## phosphoglucomutase (alpha-D-glucose-1,6-bisphosphate-dependent) (PGM2), Candida albicans

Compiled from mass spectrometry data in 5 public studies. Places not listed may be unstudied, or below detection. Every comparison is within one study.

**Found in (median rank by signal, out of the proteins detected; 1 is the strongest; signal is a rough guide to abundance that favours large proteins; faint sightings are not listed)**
• cultured cells | rank 180 of 3600 (3 studies, 99 to 190)
• bone marrow-derived macrophages (Mus musculus with Candida albicans) | rank 980 of 9300 (1 study)

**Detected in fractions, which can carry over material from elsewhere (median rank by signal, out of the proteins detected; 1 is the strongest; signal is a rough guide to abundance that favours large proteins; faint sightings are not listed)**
• biofilm, extracellular vesicles | rank 110 of 400 (1 study)

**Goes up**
• YNB-NAG vs YNB minimal medium — Candida albicans SC5314 cells — 1.7× (n=4)